## Neto1 (Neuropilin and tolloid-like protein 1), Rattus norvegicus [D4AAD6]

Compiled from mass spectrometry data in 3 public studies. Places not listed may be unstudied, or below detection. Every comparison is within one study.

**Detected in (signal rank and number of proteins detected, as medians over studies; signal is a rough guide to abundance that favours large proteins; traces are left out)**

- medial prefrontal cortex — rank 890 of 4500 (1 study)
- hippocampus — rank 3100 of 6700 (2 studies, 390 to 5800)
- frontal cortex — rank 3200 of 6700 (1 study)